## Bos taurus ZNF428, Zinc finger protein 428

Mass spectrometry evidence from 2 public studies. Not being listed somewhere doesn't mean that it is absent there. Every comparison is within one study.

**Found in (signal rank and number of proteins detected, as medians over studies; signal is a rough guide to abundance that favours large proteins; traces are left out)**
cumulus cells [rank 1100 of 2100 (1 study)]

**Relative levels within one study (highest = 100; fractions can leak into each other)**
endometrium decellularized extracellular matrix 100, ovarian cortex decellularized extracellular matrix 63, ovarian medulla decellularized extracellular matrix 49, oviduct decellularized extracellular matrix 14

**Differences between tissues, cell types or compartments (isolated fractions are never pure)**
endometrium vs oviduct [Bos taurus decellularized extracellular matrix]: 5.8x higher (n=10)